== Daphnia magna APZ42_024490 – Cytochrome b-c1 complex subunit 2, mitochondrial [A0A0P5ZI16] ==

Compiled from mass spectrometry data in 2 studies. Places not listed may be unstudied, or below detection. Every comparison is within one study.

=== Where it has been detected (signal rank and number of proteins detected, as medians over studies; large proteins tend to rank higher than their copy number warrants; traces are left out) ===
- whole organism; no. 140 of 2300 (1 study)
- gut; no. 370 of 5000 (1 study)
- whole body; no. 410 of 4400 (1 study)